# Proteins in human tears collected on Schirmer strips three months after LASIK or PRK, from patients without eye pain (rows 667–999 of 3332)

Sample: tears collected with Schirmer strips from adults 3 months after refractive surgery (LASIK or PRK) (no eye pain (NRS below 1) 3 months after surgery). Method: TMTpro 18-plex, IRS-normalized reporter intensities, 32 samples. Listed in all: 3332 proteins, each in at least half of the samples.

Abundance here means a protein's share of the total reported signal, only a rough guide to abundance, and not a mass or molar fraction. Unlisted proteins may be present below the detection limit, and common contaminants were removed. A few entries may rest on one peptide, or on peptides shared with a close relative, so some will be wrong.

ITPA (Inosine triphosphate pyrophosphatase) [Q9BY32]: 140 ppm; PDIA6 (Protein disulfide-isomerase A6) [Q15084]: 140 ppm; C1R (Complement C1r subcomponent) [P00736]: 140 ppm; LMAN1 (Protein ERGIC-53) [P49257]: 140 ppm; FAM114A1 (Protein NOXP20) [Q8IWE2]: 140 ppm; COPS2 (COP9 signalosome complex subunit 2) [P61201]: 140 ppm; GSTZ1 (Maleylacetoacetate isomerase) [O43708]: 140 ppm; DNAJB1 (DnaJ homolog subfamily B member 1) [P25685]: 140 ppm; DPP4 (Dipeptidyl peptidase 4) [P27487]: 140 ppm; ATP6V1H (V-type proton ATPase subunit H) [Q9UI12]: 140 ppm; RAB1B (Ras-related protein Rab-1B) [Q9H0U4]: 140 ppm; PCBP1 (Poly(rC)-binding protein 1) [Q15365]: 140 ppm; PSMD6 (26S proteasome non-ATPase regulatory subunit 6) [Q15008]: 130 ppm; PSMB2 (Proteasome subunit beta type-2) [P49721]: 130 ppm; EIF3L (Eukaryotic translation initiation factor 3 subunit L) [Q9Y262]: 130 ppm; ERP44 (Endoplasmic reticulum resident protein 44) [Q9BS26]: 130 ppm; TPPP3 (Tubulin polymerization-promoting protein family member 3) [Q9BW30]: 130 ppm; RPL10 (Large ribosomal subunit protein uL16) [P27635]: 130 ppm; PON1 (Serum paraoxonase/arylesterase 1) [P27169]: 130 ppm; IPO7 (Importin-7) [O95373]: 130 ppm; CYRIB (CYFIP-related Rac1 interactor B) [Q9NUQ9]: 130 ppm; ARF6 (ADP-ribosylation factor 6) [P62330]: 130 ppm; EEA1 (Early endosome antigen 1) [Q15075]: 130 ppm; CA13 (Carbonic anhydrase 13) [Q8N1Q1]: 130 ppm; HNRNPD (Heterogeneous nuclear ribonucleoprotein D0) [Q14103]: 130 ppm.
CS (Citrate synthase, mitochondrial) [O75390]: 130 ppm; XPO7 (Exportin-7) [Q9UIA9]: 130 ppm; RANBP1 (Ran-specific GTPase-activating protein) [P43487]: 130 ppm; DDAH1 (N(G),N(G)-dimethylarginine dimethylaminohydrolase 1) [O94760]: 130 ppm; RPS9 (Small ribosomal subunit protein uS4) [P46781]: 130 ppm; IGHG3 (Immunoglobulin heavy constant gamma 3) [P01860]: 130 ppm; PTPA (Serine/threonine-protein phosphatase 2A activator) [Q15257]: 130 ppm; EIF3B (Eukaryotic translation initiation factor 3 subunit B) [P55884]: 130 ppm; DYNLL1 (Dynein light chain 1, cytoplasmic) [P63167]: 130 ppm; TPP2 (Tripeptidyl-peptidase 2) [P29144]: 130 ppm; KLKB1 (Plasma kallikrein) [P03952]: 130 ppm; SPTBN2 (Spectrin beta chain, non-erythrocytic 2) [O15020]: 130 ppm; USP9X (Ubiquitin carboxyl-terminal hydrolase 9X) [Q93008]: 130 ppm; ALPL (Alkaline phosphatase, tissue-nonspecific isozyme) [P05186]: 130 ppm; STK39 (STE20/SPS1-related proline-alanine-rich protein kinase) [Q9UEW8]: 130 ppm; IST1 (IST1 homolog) [P53990]: 120 ppm; HSPA9 (Stress-70 protein, mitochondrial) [P38646]: 120 ppm; LMNB2 (Lamin-B2) [Q03252]: 120 ppm; CANT1 (Soluble calcium-activated nucleotidase 1) [Q8WVQ1]: 120 ppm; IDE (Insulin-degrading enzyme) [P14735]: 120 ppm; PARP4 (Protein mono-ADP-ribosyltransferase PARP4) [Q9UKK3]: 120 ppm; C6 (Complement component C6) [P13671]: 120 ppm; FAM3D (Protein FAM3D) [Q96BQ1]: 120 ppm; PCYOX1 (Prenylcysteine oxidase 1) [Q9UHG3]: 120 ppm; ERMP1 (Endoplasmic reticulum metallopeptidase 1) [Q7Z2K6]: 120 ppm.
IMPDH2 (Inosine-5'-monophosphate dehydrogenase 2) [P12268]: 120 ppm; PSMC2 (26S proteasome regulatory subunit 7) [P35998]: 120 ppm; SWAP70 (Switch-associated protein 70) [Q9UH65]: 120 ppm; ARHGAP1 (Rho GTPase-activating protein 1) [Q07960]: 120 ppm; AKR7A2 (Aflatoxin B1 aldehyde reductase member 2) [O43488]: 120 ppm; FDPS (Farnesyl pyrophosphate synthase) [P14324]: 120 ppm; NHLRC2 (NHL repeat-containing protein 2) [Q8NBF2]: 120 ppm; EIF3E (Eukaryotic translation initiation factor 3 subunit E) [P60228]: 120 ppm; GOT2 (Aspartate aminotransferase, mitochondrial) [P00505]: 120 ppm; RPS6 (Small ribosomal subunit protein eS6) [P62753]: 120 ppm; SMS (Spermine synthase) [P52788]: 120 ppm; EPHX1 (Epoxide hydrolase 1) [P07099]: 120 ppm; RPS18 (Small ribosomal subunit protein uS13) [P62269]: 120 ppm; CASP1 (Caspase-1) [P29466]: 120 ppm; GARS1 (Glycine--tRNA ligase) [P41250]: 120 ppm; TUBA4A (Tubulin alpha-4A chain) [P68366]: 120 ppm; VDAC2 (Non-selective voltage-gated ion channel VDAC2) [P45880]: 120 ppm; GCNT3 (Beta-1,3-galactosyl-O-glycosyl-glycoprotein beta-1,6-N-acetylglucosaminyltransferase 3) [O95395]: 120 ppm; QDPR (Dihydropteridine reductase) [P09417]: 120 ppm; ALDH3A2 (Aldehyde dehydrogenase family 3 member A2) [P51648]: 120 ppm; EIF2S1 (Eukaryotic translation initiation factor 2 subunit 1) [P05198]: 120 ppm; NIF3L1 (NIF3-like protein 1) [Q9GZT8]: 120 ppm; LARS1 (Leucine--tRNA ligase, cytoplasmic) [Q9P2J5]: 120 ppm; PROM1 (Prominin-1) [O43490]: 120 ppm; GBP2 (Guanylate-binding protein 2) [P32456]: 120 ppm.
RPL7A (Large ribosomal subunit protein eL8) [P62424]: 120 ppm; GPX4 (Phospholipid hydroperoxide glutathione peroxidase GPX4) [P36969]: 120 ppm; DYNC1I2 (Cytoplasmic dynein 1 intermediate chain 2) [Q13409]: 120 ppm; RPL4 (Large ribosomal subunit protein uL4) [P36578]: 120 ppm; RPL7 (Large ribosomal subunit protein uL30) [P18124]: 120 ppm; CRYL1 (Lambda-crystallin homolog) [Q9Y2S2]: 120 ppm; PABPC1 (Polyadenylate-binding protein 1) [P11940]: 120 ppm; AKR1B1 (Aldo-keto reductase family 1 member B1) [P15121]: 120 ppm; RPL6 (Large ribosomal subunit protein eL6) [Q02878]: 120 ppm; CTSS (Cathepsin S) [P25774]: 120 ppm; HEXA (Beta-hexosaminidase subunit alpha) [P06865]: 120 ppm; DEFA1 (Neutrophil defensin 1) [P59665]: 120 ppm; CARS1 (Cysteine--tRNA ligase, cytoplasmic) [P49589]: 120 ppm; ELANE (Neutrophil elastase) [P08246]: 120 ppm; PTPN6 (Tyrosine-protein phosphatase non-receptor type 6) [P29350]: 110 ppm; RPL31 (Large ribosomal subunit protein eL31) [P62899]: 110 ppm; RO60 (RNA-binding protein RO60) [P10155]: 110 ppm; RPL23 (Large ribosomal subunit protein uL14) [P62829]: 110 ppm; SND1 (Staphylococcal nuclease domain-containing protein 1) [Q7KZF4]: 110 ppm; LHPP (Phospholysine phosphohistidine inorganic pyrophosphate phosphatase) [Q9H008]: 110 ppm; TPMT (Thiopurine S-methyltransferase) [P51580]: 110 ppm; MARS1 (Methionine--tRNA ligase, cytoplasmic) [P56192]: 110 ppm; SERPINA4 (Kallistatin) [P29622]: 110 ppm; C1S (Complement C1s subcomponent) [P09871]: 110 ppm; ATG7 (Ubiquitin-like modifier-activating enzyme ATG7) [O95352]: 110 ppm.
LSP1 (Lymphocyte-specific protein 1) [P33241]: 110 ppm; PITPNB (Phosphatidylinositol transfer protein beta isoform) [P48739]: 110 ppm; CSE1L (Exportin-2) [P55060]: 110 ppm; HNRNPM (Heterogeneous nuclear ribonucleoprotein M) [P52272]: 110 ppm; C8A (Complement component C8 alpha chain) [P07357]: 110 ppm; DNAJA2 (DnaJ homolog subfamily A member 2) [O60884]: 110 ppm; NSFL1C (NSFL1 cofactor p47) [Q9UNZ2]: 110 ppm; RUVBL1 (RuvB-like 1) [Q9Y265]: 110 ppm; TECR (Very-long-chain enoyl-CoA reductase) [Q9NZ01]: 110 ppm; MFGE8 (Lactadherin) [Q08431]: 110 ppm; HNRNPK (Heterogeneous nuclear ribonucleoprotein K) [P61978]: 110 ppm; MUC16 (Mucin-16) [Q8WXI7]: 110 ppm; COX4I1 (Cytochrome c oxidase subunit 4 isoform 1, mitochondrial) [P13073]: 110 ppm; LRG1 (Leucine-rich alpha-2-glycoprotein) [P02750]: 110 ppm; SNX5 (Sorting nexin-5) [Q9Y5X3]: 110 ppm; NCCRP1 (F-box only protein 50) [Q6ZVX7]: 110 ppm; IGHV4-28 (Immunoglobulin heavy variable 4-28) [A0A0C4DH34]: 110 ppm; CHID1 (Chitinase domain-containing protein 1) [Q9BWS9]: 110 ppm; EHD1 (EH domain-containing protein 1) [Q9H4M9]: 110 ppm; EIF3I (Eukaryotic translation initiation factor 3 subunit I) [Q13347]: 110 ppm; GBE1 (1,4-alpha-glucan-branching enzyme) [Q04446]: 110 ppm; DNAJA1 (DnaJ homolog subfamily A member 1) [P31689]: 110 ppm; EPS8L2 (Epidermal growth factor receptor kinase substrate 8-like protein 2) [Q9H6S3]: 110 ppm; LYPLA2 (Acyl-protein thioesterase 2) [O95372]: 110 ppm; CAPN13 (Calpain-13) [Q6MZZ7]: 110 ppm.
SH3GL1 (Endophilin-A2) [Q99961]: 110 ppm; LMNB1 (Lamin-B1) [P20700]: 110 ppm; EIF5 (Eukaryotic translation initiation factor 5) [P55010]: 110 ppm; CLEC3B (Tetranectin) [P05452]: 110 ppm; ATP6V1C1 (V-type proton ATPase subunit C 1) [P21283]: 110 ppm; UPK3BL1 (Uroplakin-3b-like protein 1) [B0FP48]: 110 ppm; HDGF (Hepatoma-derived growth factor) [P51858]: 110 ppm; TUFM (Elongation factor Tu, mitochondrial) [P49411]: 110 ppm; ARF4 (ADP-ribosylation factor 4) [P18085]: 110 ppm; MAP2K2 (Dual specificity mitogen-activated protein kinase kinase 2) [P36507]: 110 ppm; C8G (Complement component C8 gamma chain) [P07360]: 110 ppm; ECHDC1 (Ethylmalonyl-CoA decarboxylase) [Q9NTX5]: 110 ppm; AP2A1 (AP-2 complex subunit alpha-1) [O95782]: 110 ppm; STARD10 (START domain-containing protein 10) [Q9Y365]: 110 ppm; GAPVD1 (GTPase-activating protein and VPS9 domain-containing protein 1) [Q14C86]: 110 ppm; EIF4B (Eukaryotic translation initiation factor 4B) [P23588]: 110 ppm; DCXR (L-xylulose reductase) [Q7Z4W1]: 110 ppm; COPS5 (COP9 signalosome complex subunit 5) [Q92905]: 110 ppm; RPL17 (Large ribosomal subunit protein uL22) [P18621]: 110 ppm; RDX (Radixin) [P35241]: 110 ppm; VASP (Vasodilator-stimulated phosphoprotein) [P50552]: 100 ppm; PDAP1 (28 kDa heat- and acid-stable phosphoprotein) [Q13442]: 100 ppm; CA2 (Carbonic anhydrase 2) [P00918]: 100 ppm; CARMIL1 (F-actin-uncapping protein LRRC16A) [Q5VZK9]: 100 ppm; PPP6C (Serine/threonine-protein phosphatase 6 catalytic subunit) [O00743]: 100 ppm.
SBDS (Ribosome maturation protein SBDS) [Q9Y3A5]: 100 ppm; RAB10 (Ras-related protein Rab-10) [P61026]: 100 ppm; RPN2 (Dolichyl-diphosphooligosaccharide--protein glycosyltransferase subunit 2) [P04844]: 100 ppm; ATP1B1 (Sodium/potassium-transporting ATPase subunit beta-1) [P05026]: 100 ppm; RPL9 (Large ribosomal subunit protein uL6) [P32969]: 100 ppm; TWF2 (Twinfilin-2) [Q6IBS0]: 100 ppm; NAPA (Alpha-soluble NSF attachment protein) [P54920]: 100 ppm; RPLP2 (Large ribosomal subunit protein P2) [P05387]: 100 ppm; AP1G1 (AP-1 complex subunit gamma-1) [O43747]: 100 ppm; EIF3H (Eukaryotic translation initiation factor 3 subunit H) [O15372]: 100 ppm; PSMB9 (Proteasome subunit beta type-9) [P28065]: 100 ppm; LAMP1 (Lysosome-associated membrane glycoprotein 1) [P11279]: 100 ppm; ANP32A (Acidic leucine-rich nuclear phosphoprotein 32 family member A) [P39687]: 100 ppm; SERPINA6 (Corticosteroid-binding globulin) [P08185]: 100 ppm; SEPTIN9 (Septin-9) [Q9UHD8]: 100 ppm; AP2A2 (AP-2 complex subunit alpha-2) [O94973]: 100 ppm; ALDOC (Fructose-bisphosphate aldolase C) [P09972]: 100 ppm; SAMHD1 (Deoxynucleoside triphosphate triphosphohydrolase SAMHD1) [Q9Y3Z3]: 99 ppm; IVL (Involucrin) [P07476]: 99 ppm; PSMD8 (26S proteasome non-ATPase regulatory subunit 8) [P48556]: 99 ppm; IPO5 (Importin-5) [O00410]: 99 ppm; RAC1 (Ras-related C3 botulinum toxin substrate 1) [P63000]: 98 ppm; SSB (Lupus La protein) [P05455]: 98 ppm; VARS1 (Valine--tRNA ligase) [P26640]: 98 ppm; UBA7 (Ubiquitin-like modifier-activating enzyme 7) [P41226]: 98 ppm.
HDLBP (Vigilin) [Q00341]: 98 ppm; PSMD4 (26S proteasome non-ATPase regulatory subunit 4) [P55036]: 98 ppm; ACY1 (Aminoacylase-1) [Q03154]: 98 ppm; RPL30 (Large ribosomal subunit protein eL30) [P62888]: 97 ppm; TMED10 (Transmembrane emp24 domain-containing protein 10) [P49755]: 97 ppm; RPL3 (Large ribosomal subunit protein uL3) [P39023]: 97 ppm; CYB5R3 (NADH-cytochrome b5 reductase 3) [P00387]: 97 ppm; EEF1D (Elongation factor 1-delta) [P29692]: 97 ppm; RPL8 (Large ribosomal subunit protein uL2) [P62917]: 97 ppm; CAPNS2 (Calpain small subunit 2) [Q96L46]: 97 ppm; SAA4 (Serum amyloid A-4 protein) [P35542]: 97 ppm; LRBA (Lipopolysaccharide-responsive and beige-like anchor protein) [P50851]: 96 ppm; MELTF (Melanotransferrin) [P08582]: 96 ppm; C7 (Complement component C7) [P10643]: 96 ppm; ACAT2 (Acetyl-CoA acetyltransferase, cytosolic) [Q9BWD1]: 96 ppm; PHB1 (Prohibitin 1) [P35232]: 96 ppm; CTBS (Di-N-acetylchitobiase) [Q01459]: 96 ppm; CLTA (Clathrin light chain A) [P09496]: 96 ppm; GPX3 (Glutathione peroxidase 3) [P22352]: 95 ppm; PAM (Peptidyl-glycine alpha-amidating monooxygenase) [P19021]: 95 ppm; PRKAR2A (cAMP-dependent protein kinase type II-alpha regulatory subunit) [P13861]: 95 ppm; MANBA (Beta-mannosidase) [O00462]: 95 ppm; SERBP1 (SERPINE1 mRNA-binding protein 1) [Q8NC51]: 94 ppm; USO1 (General vesicular transport factor p115) [O60763]: 94 ppm; GSDMB (Gasdermin-B) [Q8TAX9]: 94 ppm.
ARPC1A (Actin-related protein 2/3 complex subunit 1A) [Q92747]: 94 ppm; TXNDC5 (Thioredoxin domain-containing protein 5) [Q8NBS9]: 94 ppm; C8B (Complement component C8 beta chain) [P07358]: 94 ppm; PHB2 (Prohibitin-2) [Q99623]: 94 ppm; DBI (Acyl-CoA-binding protein) [P07108]: 94 ppm; UBA3 (NEDD8-activating enzyme E1 catalytic subunit) [Q8TBC4]: 94 ppm; DBNL (Drebrin-like protein) [Q9UJU6]: 94 ppm; CUL5 (Cullin-5) [Q93034]: 93 ppm; C1QB (Complement C1q subcomponent subunit B) [P02746]: 93 ppm; CD5L (CD5 antigen-like) [O43866]: 93 ppm; APOA2 (Apolipoprotein A-II) [P02652]: 93 ppm; GM2A (Ganglioside GM2 activator) [P17900]: 92 ppm; NT5C3A (Cytosolic 5'-nucleotidase 3A) [Q9H0P0]: 92 ppm; ARL3 (ADP-ribosylation factor-like protein 3) [P36405]: 92 ppm; EIF3D (Eukaryotic translation initiation factor 3 subunit D) [O15371]: 92 ppm; NAE1 (NEDD8-activating enzyme E1 regulatory subunit) [Q13564]: 92 ppm; EIF2S2 (Eukaryotic translation initiation factor 2 subunit 2) [P20042]: 92 ppm; PSCA (Prostate stem cell antigen) [O43653]: 92 ppm; CES1 (Liver carboxylesterase 1) [P23141]: 92 ppm; BTD (Biotinidase) [P43251]: 92 ppm; MPST (3-mercaptopyruvate sulfurtransferase) [P25325]: 91 ppm; CRYM (Ketimine reductase mu-crystallin) [Q14894]: 91 ppm; H1-0 (Histone H1.0) [P07305]: 91 ppm; ATP5PO (ATP synthase peripheral stalk subunit OSCP, mitochondrial) [P48047]: 91 ppm; IGKV1-5 (Immunoglobulin kappa variable 1-5) [P01602]: 91 ppm.
ATP5PB (ATP synthase peripheral stalk subunit b, mitochondrial) [P24539]: 91 ppm; THBS1 (Thrombospondin-1) [P07996]: 91 ppm; EML4 (Echinoderm microtubule-associated protein-like 4) [Q9HC35]: 91 ppm; STK26 (Serine/threonine-protein kinase 26) [Q9P289]: 91 ppm; EIF3J (Eukaryotic translation initiation factor 3 subunit J) [O75822]: 90 ppm; RPL13 (Large ribosomal subunit protein eL13) [P26373]: 90 ppm; RPS8 (Small ribosomal subunit protein eS8) [P62241]: 90 ppm; CEACAM6 (Cell adhesion molecule CEACAM6) [P40199]: 90 ppm; SLC44A2 (Choline transporter-like protein 2) [Q8IWA5]: 90 ppm; PRKAG1 (5'-AMP-activated protein kinase subunit gamma-1) [P54619]: 90 ppm; COPS4 (COP9 signalosome complex subunit 4) [Q9BT78]: 89 ppm; LMAN2 (Vesicular integral-membrane protein VIP36) [Q12907]: 89 ppm; AHCYL1 (S-adenosylhomocysteine hydrolase-like protein 1) [O43865]: 89 ppm; GNAI2 (Guanine nucleotide-binding protein G(i) subunit alpha-2) [P04899]: 89 ppm; COL6A1 (Collagen alpha-1(VI) chain) [P12109]: 89 ppm; NFKB1 (Nuclear factor NF-kappa-B p105 subunit) [P19838]: 89 ppm; GMPPB (Mannose-1-phosphate guanylyltransferase catalytic subunit beta) [Q9Y5P6]: 89 ppm; RPS23 (Small ribosomal subunit protein uS12) [P62266]: 89 ppm; IGHV3-49 (Immunoglobulin heavy variable 3-49) [A0A0A0MS15]: 89 ppm; PGLYRP2 (N-acetylmuramoyl-L-alanine amidase) [Q96PD5]: 88 ppm; SCARB2 (Lysosome membrane protein 2) [Q14108]: 88 ppm; LRRC47 (Leucine-rich repeat-containing protein 47) [Q8N1G4]: 88 ppm; STAT6 (Signal transducer and activator of transcription 6) [P42226]: 88 ppm; FLII (Protein flightless-1 homolog) [Q13045]: 88 ppm; GCN1 (Stalled ribosome sensor GCN1) [Q92616]: 88 ppm.
DGKA (Diacylglycerol kinase alpha) [P23743]: 87 ppm; OXSR1 (Serine/threonine-protein kinase OSR1) [O95747]: 86 ppm; CASP7 (Caspase-7) [P55210]: 86 ppm; GSTT1 (Glutathione S-transferase theta-1) [P30711]: 86 ppm; PTBP1 (Polypyrimidine tract-binding protein 1) [P26599]: 86 ppm; GET3 (ATPase GET3) [O43681]: 86 ppm; FLNA (Filamin-A) [P21333]: 86 ppm; CRIP2 (Cysteine-rich protein 2) [P52943]: 85 ppm; UAP1 (UDP-N-acetylhexosamine pyrophosphorylase) [Q16222]: 85 ppm; RHOA (Transforming protein RhoA) [P61586]: 84 ppm; WNK2 (Serine/threonine-protein kinase WNK2) [Q9Y3S1]: 84 ppm; ACADVL (Very long-chain specific acyl-CoA dehydrogenase, mitochondrial) [P49748]: 84 ppm; DDAH2 (Putative hydrolase DDAH2) [O95865]: 84 ppm; ATP6V1D (V-type proton ATPase subunit D) [Q9Y5K8]: 84 ppm; PAK2 (Serine/threonine-protein kinase PAK 2) [Q13177]: 84 ppm; RPL13A (Large ribosomal subunit protein uL13) [P40429]: 84 ppm; H2BC5 (Histone H2B type 1-D) [P58876]: 83 ppm; EPHX2 (Bifunctional epoxide hydrolase 2) [P34913]: 83 ppm; PRDX4 (Peroxiredoxin-4) [Q13162]: 83 ppm; IGHV3-74 (Immunoglobulin heavy variable 3-74) [A0A0B4J1X5]: 83 ppm; IGHV5-51 (Immunoglobulin heavy variable 5-51) [A0A0C4DH38]: 83 ppm; FTH1 (Ferritin heavy chain) [P02794]: 83 ppm; TMED2 (Transmembrane emp24 domain-containing protein 2) [Q15363]: 83 ppm; HEBP1 (Heme-binding protein 1) [Q9NRV9]: 83 ppm; F3 (Tissue factor) [P13726]: 83 ppm.
RPL24 (Large ribosomal subunit protein eL24) [P83731]: 82 ppm; CALM1 (Calmodulin-1) [P0DP23]: 82 ppm; CST5 (Cystatin-D) [P28325]: 82 ppm; CTSL (Procathepsin L) [P07711]: 82 ppm; ABCF1 (ATP-binding cassette sub-family F member 1) [Q8NE71]: 82 ppm; EIF3M (Eukaryotic translation initiation factor 3 subunit M) [Q7L2H7]: 82 ppm; LIMA1 (LIM domain and actin-binding protein 1) [Q9UHB6]: 82 ppm; EPPK1 (Epiplakin) [P58107]: 82 ppm; PRDX3 (Thioredoxin-dependent peroxide reductase, mitochondrial) [P30048]: 82 ppm; KIF13B (Kinesin-like protein KIF13B) [Q9NQT8]: 82 ppm; PACSIN2 (Protein kinase C and casein kinase substrate in neurons protein 2) [Q9UNF0]: 82 ppm; GALNT5 (Polypeptide N-acetylgalactosaminyltransferase 5) [Q7Z7M9]: 82 ppm; ZNF185 (Zinc finger protein 185) [O15231]: 82 ppm; PPIL1 (Peptidyl-prolyl cis-trans isomerase-like 1) [Q9Y3C6]: 82 ppm; CARHSP1 (Calcium-regulated heat-stable protein 1) [Q9Y2V2]: 82 ppm; FUCA1 (Tissue alpha-L-fucosidase) [P04066]: 82 ppm; TSNAX (Translin-associated protein X) [Q99598]: 82 ppm; C11orf54 (Ester hydrolase C11orf54) [Q9H0W9]: 82 ppm; EPS8L1 (Epidermal growth factor receptor kinase substrate 8-like protein 1) [Q8TE68]: 81 ppm; NQO2 (Ribosyldihydronicotinamide dehydrogenase [quinone]) [P16083]: 81 ppm; MYO5B (Unconventional myosin-Vb) [Q9ULV0]: 81 ppm; CPNE1 (Copine-1) [Q99829]: 81 ppm; IL18 (Interleukin-18) [Q14116]: 81 ppm; PTGR2 (Prostaglandin reductase 2) [Q8N8N7]: 81 ppm; SEC13 (Protein SEC13 homolog) [P55735]: 81 ppm.
COX6C (Cytochrome c oxidase subunit 6C) [P09669]: 81 ppm; LYN (Tyrosine-protein kinase Lyn) [P07948]: 80 ppm; UBR4 (E3 ubiquitin-protein ligase UBR4) [Q5T4S7]: 80 ppm; TUBB4B (Tubulin beta-4B chain) [P68371]: 80 ppm; CD63 (CD63 antigen) [P08962]: 80 ppm; NAXE (NAD(P)H-hydrate epimerase) [Q8NCW5]: 80 ppm; HNRNPR (Heterogeneous nuclear ribonucleoprotein R) [O43390]: 80 ppm; DDX3X (ATP-dependent RNA helicase DDX3X) [O00571]: 79 ppm; PPA2 (Inorganic pyrophosphatase 2, mitochondrial) [Q9H2U2]: 79 ppm; ITGB1 (Integrin beta-1) [P05556]: 79 ppm; SDHA (Succinate dehydrogenase [ubiquinone] flavoprotein subunit, mitochondrial) [P31040]: 79 ppm; RAB3D (Ras-related protein Rab-3D) [O95716]: 79 ppm; CTSG (Cathepsin G) [P08311]: 79 ppm; IMMT (MICOS complex subunit MIC60) [Q16891]: 79 ppm; SERPINE2 (Glia-derived nexin) [P07093]: 78 ppm, found in 21 of 32; HSPH1 (Heat shock protein 105 kDa) [Q92598]: 78 ppm; IDH2 (Isocitrate dehydrogenase [NADP], mitochondrial) [P48735]: 78 ppm; TRIP10 (Cdc42-interacting protein 4) [Q15642]: 78 ppm; SH2D4A (SH2 domain-containing protein 4A) [Q9H788]: 78 ppm; DPP7 (Dipeptidyl peptidase 2) [Q9UHL4]: 78 ppm; TIMP1 (Metalloproteinase inhibitor 1) [P01033]: 78 ppm; COTL1 (Coactosin-like protein) [Q14019]: 78 ppm; ST3GAL1 (CMP-N-acetylneuraminate-beta-galactosamide-alpha-2,3-sialyltransferase 1) [Q11201]: 78 ppm; S100A10 (Protein S100-A10) [P60903]: 77 ppm; CSRP1 (Cysteine and glycine-rich protein 1) [P21291]: 77 ppm.
UGDH (UDP-glucose 6-dehydrogenase) [O60701]: 77 ppm; RPS14 (Small ribosomal subunit protein uS11) [P62263]: 77 ppm; AKR1C2 (Aldo-keto reductase family 1 member C2) [P52895]: 77 ppm; RUVBL2 (RuvB-like 2) [Q9Y230]: 77 ppm; HERC4 (Probable E3 ubiquitin-protein ligase HERC4) [Q5GLZ8]: 77 ppm; VBP1 (Prefoldin subunit 3) [P61758]: 76 ppm; GLRX3 (Glutaredoxin-3) [O76003]: 76 ppm; NRDC (Nardilysin) [O43847]: 76 ppm.